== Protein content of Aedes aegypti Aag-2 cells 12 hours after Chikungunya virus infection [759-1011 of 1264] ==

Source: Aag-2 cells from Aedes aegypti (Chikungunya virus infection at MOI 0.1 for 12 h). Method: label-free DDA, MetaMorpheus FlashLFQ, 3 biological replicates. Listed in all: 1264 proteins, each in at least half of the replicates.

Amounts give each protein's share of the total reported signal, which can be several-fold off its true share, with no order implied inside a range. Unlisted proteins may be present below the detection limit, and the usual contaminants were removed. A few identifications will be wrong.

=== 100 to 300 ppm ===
  1.10676e+08, Coatomer subunit epsilon [A0A6I8U2L9]
  1.106783e+08, Histone domain-containing protein [A0A6I8TU89]
  1.106814e+08, 39S ribosomal protein L17, mitochondrial [Q17FI8]
  110675460, Protein zwilch [A0A6I8TZ41]
  110676828, Replication factor C subunit 3 [Q171N9]
  110678058, Bacterial surface antigen (D15) domain-containing protein [Q17P91]
  110681189, Thioredoxin domain-containing protein [Q16W35]
  2.368766e+07, Uncharacterized protein [A0A6I8TN37]
  2.368778e+07, DNA-directed RNA polymerase subunit [J9HHP4]
  2.368796e+07, Pre-mRNA-processing factor 31 [J9HZ33]
  2.368799e+07, DNA ligase [A0A6I8TT66]
  23687553, Ketoreductase domain-containing protein [J9HY30]
  23687584, Putative mrna cleavage factor i subunit/cpsf subunit [A0A0N8ES32]
  23687671, Uncharacterized protein [A0A1S4G5S2]
  5563578, Uncharacterized protein [A0A6I8T2U9]
  5563588, Bystin [A0A1S4EUN3]
  5563589, Secretory carrier-associated membrane protein [A0A6I8T2V9]
  5563712, Nuclear pore complex protein [A0A1S4F613]
  5563839, MOG interacting and ectopic P-granules protein 1 [A0A6I8TRM2]
  5563890, Uncharacterized protein [Q16GZ2]
  5563946, Replication protein A C-terminal domain-containing protein [Q16GV5]
  5563951, Flotillin-2 [A0A6I8T8X9]
  5564010, Vesicle-associated membrane protein 7 [A0A6I8TPW9]
  5564048, Uncharacterized protein [A0A6I8U7M8]
  5564319, Uncharacterized protein [Q17NU1]
  5564504, Uncharacterized protein [Q17DA0]
  5564524, HDAC_interact domain-containing protein [A0A6I8U4W0]
  5564588, Rab proteins geranylgeranyltransferase component A [A0A6I8T9D6]
  5564589, Cysteinyl-tRNA synthetase [A0A1S4F7D3]
  5564627, Thioredoxin domain-containing protein [A0A6I8U8I6]
  5564635, Unconventional myosin-IXb [A0A6I8U0P3]
  5564717, Reticulocalbin-3 [Q16FY8]
  5564723, Fuse-binding protein-interacting repressor siahbp1 [A0A1S4F7I3]
  5564767, Torsin a [A0A6I8T9I9]
  5564781, RNA helicase [Q17CT5]
  5564793, Uncharacterized protein [Q17CV3]
  5564872, Ribosome production factor 2 homolog [A0A1S4F7M6]
  5564907, RRM domain-containing protein [A0A1S4G2W9]
  5564925, S-adenosylmethionine synthase [A0A6I8TTR1]
  5565025, Lysine--tRNA ligase [A0A6I8TQ89]
  5565060, ADP-ribosylation factor [A0A6I8U3S3]
  5565077, Methionine--tRNA ligase, cytoplasmic [A0A1S4G2P1]
  5565108, Histone deacetylase [Q17CF0]
  5565144, Condensin complex subunit 1 [A0A1S4F873]
  5565624, 40S ribosomal protein S24 [Q8WQK7]
  5565760, Phospholipid-transporting ATPase [A0A6I8TBC1]
  5566087, Chaperone protein DNAj [A0A6I8TAV1]
  5566108, Asp_Arg_Hydrox domain-containing protein [A0A6I8U8K4]
  5566125, Queuosine salvage protein [A0A1S4F9V4]
  5566297, PAP-associated domain-containing protein [A0A1S4EWR4]
  5566305, Tubulin-specific chaperone D [Q17AG8]
  5566370, Dynein light chain roadblock [Q17AA0]
  5566388, Uncharacterized protein [A0A1S4G883]
  5566477, E3 ubiquitin-protein transferase MAEA [Q17A38]
  5566848, Proteasome activator complex subunit 4 [A0A6I8T3V2]
  5566861, Golgin subfamily A conserved domain-containing protein [A0A6I8T3U2]
  5566888, Tetratricopeptide repeat protein, putative [A0A1S4EWW8]
  5567126, Vinculin [Q178I1]
  5567158, Uncharacterized protein [Q0IFB1]
  5567260, Complex 1 LYR protein domain-containing protein [Q178E3]
  5567286, NADH dehydrogenase [ubiquinone] 1 subunit C2 [Q178D3]
  5567391, Uncharacterized protein [Q177Q3]
  5567399, Nuclear protein localization [A0A0N8ES27]
  5567448, Uncharacterized protein [Q177M3]
  5567454, Uncharacterized protein [A0A1S4EXB5]
  5567494, Mitochondrial import inner membrane translocase subunit [Q1HRI2]
  5567722, Transmembrane trafficking protein [Q1HQX4]
  5567850, DNA replication licensing factor MCM7 [Q17ML5]
  5567933, High temperature requirement protein A2 [A0A1S4FDA2]
  5568030, RNA cytidine acetyltransferase [Q176B3]
  5568120, DUF1394 domain-containing protein [A0A1S4G7M5]
  5568331, SHSP domain-containing protein [A0A6I8T3X1]
  5568333, UBP-type domain-containing protein [A0A6I8TZR6]
  5568538, Transcription elongation factor spt6 [A0A6I8TDT6]
  5568549, Structural maintenance of chromosomes protein [Q174C2]
  5568553, Glutaredoxin-related protein 5, mitochondrial [Q17M81]
  5568555, Uncharacterized protein [Q17M82]
  5568586, ATP-dependent transporter [A0A1S4EXT0]
  5568807, Signal recognition particle 14 kDa protein [A0A1S4EY08]
  5568843, Uncharacterized protein [Q173G7]
  5568880, V-type proton ATPase subunit G [Q173D4]
  5568914, Uncharacterized protein [Q172Z9]
  5568916, glutamyl aminopeptidase [A0A6I8TTE2]
  5569016, MANF/CDNF-like protein [Q1HRA5]
  5569081, Uncharacterized protein [Q17LW5]
  5569157, Uncharacterized protein [A0A6I8U3Y4]
  5569218, SUN domain-containing protein [A0A6I8TWY6]
  5569285, IRF-2BP1_2 domain-containing protein [A0A6I8TYC3]
  5569310, Phosphatidylethanolamine-binding protein [Q1HQT8]
  5569441, HEAT repeat-containing protein 1 [A0A6I8T4F9]
  5569471, Phosphatidylinositol-3-phosphatase SAC1 [Q171G2]
  5569649, Uncharacterized protein [Q170U8]
  5569684, Cytochrome P450 [A0A1S4FHP0]
  5569705, Ran GTPase-activating protein [A0A1S4FI06]
  5569787, Eukaryotic translation initiation factor 4 gamma 2 [A0A6I8U255]
  5569921, Cytoplasmic FMR1-interacting protein [Q16ZZ3]
  5570127, F14p3.9 protein (auxin transport protein) [A0A1S4FIN3]
  5570148, ABC-type heme transporter ABCB6 [A0A1S4FIQ7]
  5570159, UMP-CMP kinase [Q16ZN6]
  5570348, Spermine synthase [A0A6I8T4Z6]
  5570524, Proteasome inhibitor PI31 subunit [Q17LA8]
  5570540, LEM domain-containing protein [Q17LB2]
  5570576, Rod_C domain-containing protein [A0A1S4FJA6]
  5570663, Calcyphosine/tpp [A0A6I8THF4]
  5570702, PlsC domain-containing protein [A0A1S4EYT1]
  5570869, Uncharacterized protein [A0A1S4FKC4]
  5570895, Transcription elongation factor s-ii [A0A1S4EYX3]
  5570923, Dynamin-associated protein [A0A6I8T503]
  5570954, Uncharacterized protein [A0A6I8U5R4]
  5570968, Uncharacterized protein [Q16Y09]
  5570976, Uncharacterized protein [A0A6I8TGT3]
  5570997, Anillin/rhotekin (rtkn) [A0A1S4FKA4]
  5571014, Uncharacterized protein [A0A6I8U296]
  5571107, Zinc finger protein [A0A6I8T4G3]
  5571126, Vesicle associated protein, putative [A0A1S4EYZ4]
  5571267, Uncharacterized protein [Q17KV1]
  5571294, Kinesin [A0A6I8T4I9]
  5571322, Uncharacterized protein [Q16XA1]
  5571507, RNA helicase [A0A6I8U024]
  5571928, Mitochondrial 28s ribosomal protein s27 [A0A1S4FM73]
  5571971, Uncharacterized protein [Q16VS2]
  5571978, Activator 1 subunit 5 [Q16VR5]
  5571980, Ubiquitin carboxyl-terminal hydrolase MINDY [A0A6I8UA07]
  5572078, AP-1 complex subunit gamma [A0A6I8T4L7]
  5572081, Uncharacterized protein [Q0IEM7]
  5572119, palmitoyl-protein hydrolase [Q16VJ7]
  5572242, U6 snRNA-associated Sm-like protein LSm3 [Q16V68]
  5572256, Signal transducer and activator of transcription [A0A6I8TYI8]
  5572378, Dihydrolipoamide acetyltransferase component of pyruvate dehydrogenase complex [Q16UX6]
  5572433, ATP-dependent Clp protease proteolytic subunit [Q17K60]
  5572534, Nucleolar GTP-binding protein 1 [A0A1S4FNZ2]
  5572553, E3 SUMO-protein ligase RanBP2 [A0A6I8U1B0]
  5572595, RNA helicase [Q16UG1]
  5572650, NADH dehydrogenase [ubiquinone] 1 beta subcomplex subunit 10 [Q17JZ6]
  5572732, Uncharacterized protein [Q16U72]
  5572753, Uncharacterized protein [A0A1S4FP15]
  5572847, Signal recognition particle subunit SRP68 [Q16U06]
  5573181, SHC SH2 domain-containing protein [Q17JG4]
  5573260, ATP-binding cassette sub-family F member 3 [Q16T85]
  5573284, UDP-glucuronosyltransferase [A0A6R5HP02]
  5573443, Peptidylprolyl isomerase [Q16ST5]
  5573487, Uncharacterized protein [A0A6I8TZU3]
  5573536, Modifier of mdg4 [A0A1S4FR10]
  5573600, Uncharacterized protein [Q17J62]
  5573606, Uncharacterized protein [A0A1S4F0Z9]
  5573625, Serine palmitoyltransferase 1 [Q16SE7]
  5573753, 26S proteasome regulatory subunit 7, psd7 [Q17PP0]
  5573755, LisH domain-containing protein [A0A6I8T382]
  5573854, DNA-(apurinic or apyrimidinic site) endonuclease [Q16S00]
  5573889, Uncharacterized protein [A0A1S4FRB3]
  5573942, Chromo domain-containing protein [A0A6I8TKC6]
  5574167, ATP-binding cassette sub-family F member 2 [Q16RE9]
  5574220, Long-chain-fatty-acid coa ligase [A0A6I8TDH3]
  5574245, Dynein light intermediate chain [Q16RB5]
  5574282, Chaperone protein DNAj [A0A6I8TJY8]
  5574288, Condensin, XCAP-G'-subunit, putative [A0A1S4FSD1]
  5574369, RPB5 homolog [Q16R36]
  5574385, Complement component [A0A1S4FSN6]
  5574420, Succinyl-CoA:3-ketoacid-coenzyme A transferase [A0A6I8TWN5]
  5574484, Proteasome subunit beta [Q17IE3]
  5574522, Large ribosomal subunit protein mL38 [Q16QR9]
  5574629, RRM domain-containing protein [A0A6I8U0K8]
  5574643, Ribosomal RNA small subunit methyltransferase b (sun) [A0A1S4FSP5]
  5574665, OMPdecase [A0A1S4FSU7]
  5574897, Integral membrane pore glycoprotein gp210, putative [A0A6I8TKF7]
  5575103, Importin subunit alpha [Q16PF9]
  5575232, Nuclear pore protein [A0A6I8TT39]
  5575234, Mitotic control protein dis3 [A0A1S4FUB0]
  5575275, Uncharacterized protein [Q16P68]
  5575287, Actin [A0A6I8TMT7]
  5575412, Poly [ADP-ribose] polymerase [Q16NZ4]
  5575604, Maleylacetoacetate isomerase [Q16NL9]
  5575670, Transport and Golgi organization protein 1 [A0A6I8U0T0]
  5575775, Mff-like domain-containing protein [Q17HC6]
  5575777, MIR domain-containing protein [Q17HC4]
  5575808, Ras-like protein 1 [Q16N58]
  5575824, Uncharacterized protein [Q16N41]
  5575934, Uncharacterized protein [Q16V64]
  5576003, GATOR complex protein SEC13 [A0A6I8U337]
  5576039, EF-hand domain-containing protein [Q16MJ9]
  5576043, Presequence protease, mitochondrial [A0A1S4FVU1]
  5576059, Ankyrin_rpt-contain_dom domain-containing protein [A0A6I8U7J4]
  5576074, Mannosyl-glycoprotein endo-beta-N-acetylglucosaminidase [A0A6I8U706]
  5576119, DNA replication licensing factor MCM5 [Q17H38]
  5576132, 39S mitochondrial ribosomal protein L37 [A0A1S4F2R2]
  5576268, Uncharacterized protein [A0A1S4FWK8]
  5576333, Isoleucyl-tRNA synthetase [A0A1S4EVP9]
  5576401, Nucleoporin Nup133/Nup155-like N-terminal domain-containing protein [Q16LY2]
  5576413, Tumor suppressor protein, putative [A0A1S4FWC1]
  5576737, Leucyl aminopeptidase, putative [A0A1S4F3D0]
  5576878, NudC domain-containing protein 1 [Q0IGD1]
  5576993, Putative permease of the major facilitator superfamily protein [A0A0P6IU38]
  5577049, Vacuolar protein sorting-associated protein 26 [A0A6I8TLW1]
  5577083, Uracil phosphoribosyltransferase homolog [Q0IE96]
  5577183, SM protein G, putative [A0A1S4FY17]
  5577203, Guanine nucleotide exchange factor [A0A6I8TMH9]
  5577336, Tight junction protein ZO-1 [A0A6I8TSQ8]
  5577342, ZZ-type domain-containing protein [A0A1S4EW06]
  5577354, Cysteinylglycine-S-conjugate dipeptidase [Q17P99]
  5577482, NADH-cytochrome b5 reductase [A0A6I8TNE4]
  5577491, Uncharacterized protein [A0A6I8TFB9]
  5577561, Uncharacterized protein [Q0IE88]
  5577613, 2-deoxy-D-ribose 5-phosphate aldolase [A0A1S4F4A5]
  5577637, Low molecular weight phosphotyrosine protein phosphatase [Q17FY5]
  5577713, Uncharacterized protein [Q16JF9]
  5577717, Lethal(2)essential for life protein, l2efl [A0A1S4FYX1]
  5577802, Vacuolar protein sorting-associated protein 35 [A0A6I8U6D0]
  5578116, 39S ribosomal protein L15, mitochondrial [A0A1S4F4W9]
  5578184, H/ACA snoRNP protein NHP2 [Q17FC3]
  5578265, GDI interacting protein, putative [A0A1S4F4S6]
  5578517, ENTH domain-containing protein [A0A6I8TNA7]
  5578596, F-actin-capping protein subunit alpha [Q16I64]
  5578659, Fascin [A0A6I8TFT2]
  5579108, Galectin [A0A6I8T8I8]
  5579109, Dynamin-like 120 kDa protein, form S1 [A0A1S4F5T3]
  5579170, Uncharacterized protein [Q17EA1]
  5579184, Vacuolar protein sorting-associated protein 11 homolog [Q17E86]
  5579514, Calnexin [A0A6I8TGL8]
  5579977, NEDD8-activating enzyme E1 regulatory subunit [Q170Z9]
  5580107, Group ii plp decarboxylase [A0A6I8TKD5]
  5580241, Uncharacterized protein [A0A1S4FW64]
  5580325, Serine/threonine-protein phosphatase [Q16K96]
  A0A0P6ISZ6, Putative u4/u6-associated splicing factor prp4
  A0A0P6ITN4, Putative rna-binding protein musashi/mrna cleavage and polyadenylation factor i complex
  A0A0P6IZV0, Putative mitochondrial atp synthase epsilon chain
  AAEL000331, Elongation factor Ts, mitochondrial [Q17PI0]
  AAEL005041, Ribosome biogenesis protein WDR12 homolog [Q17BB0]
  AAEL011136, ATPase ASNA1 homolog [Q16MG9]
  AAEL801246, AAEL001875-PA [Q17JX7]
  AaeL_AAEL001462, protein-serine/threonine phosphatase [Q17L51]
  AaeL_AAEL001852, AAEL001852-PA [Q17G53]
  AaeL_AAEL001930, PRA1 family protein [Q17JS5]
  AaeL_AAEL002986, AAEL002986-PA [Q17GH8]
  AaeL_AAEL003466, Cullin-4A [Q17F91]
  AaeL_AAEL005170, AAEL005170-PA [Q17AX5]
  AaeL_AAEL005214, AAEL005214-PA [Q17AP3]
  AaeL_AAEL005493, Septin [Q179W2]
  AaeL_AAEL007799, AAEL007799-PA [Q170U4]
  AaeL_AAEL008105, Glutamate--cysteine ligase [Q0IER7]
  AaeL_AAEL008697, AAEL008697-PA [Q16KF9]
  AaeL_AAEL009490, AAEL009490-PA [Q16VN7]
  AaeL_AAEL010586, Coiled-coil domain-containing protein 25 [Q16RD5]
  AaeL_AAEL010611, Acyl carrier protein [Q16PC9]
  AaeL_AAEL017075, AAEL017075-PC [J9EBD7]
  AaeL_AAEL017400, Pre-mRNA-splicing factor 38 [J9HJD8]
  Ars2, Serrate RNA effector molecule homolog [Q17FR9]
  eIF3-S9, Eukaryotic translation initiation factor 3 subunit B [Q0IEY3]
  Gnpda1, Glucosamine-6-phosphate deaminase [Q16HW7]
  KCC1A, SLC12-like K,Cl cotransporter [H2L215]
  Nubp1, Cytosolic Fe-S cluster assembly factor Nubp1 homolog [Q16T79]
  pont, RuvB-like helicase 1 [Q0IFL2]
  Q1HRA7, Huntingtin-interacting protein HYPK
  TPX5, AAEL009051-PA [Q16WZ9]